# ME1 Malic enzyme in Canis lupus

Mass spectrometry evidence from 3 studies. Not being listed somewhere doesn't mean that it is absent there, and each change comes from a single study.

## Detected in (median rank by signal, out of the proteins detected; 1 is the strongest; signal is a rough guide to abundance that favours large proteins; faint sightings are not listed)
endothelial colony-forming cells; #1300 of 7200 (1 study)
mammary tumor; #820 of 2000 (1 study)

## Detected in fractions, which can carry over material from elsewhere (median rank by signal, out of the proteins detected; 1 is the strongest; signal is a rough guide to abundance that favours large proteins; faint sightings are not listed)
cecum, mucus; #580 of 2700 (1 study)
proximal colon, mucus; #760 of 3200 (1 study)
distal colon, mucus; #830 of 3600 (1 study)

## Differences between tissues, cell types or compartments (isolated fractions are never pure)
duodenum vs stomach, in gastrointestinal mucus from dogs: quantified only in Stomach (n=2)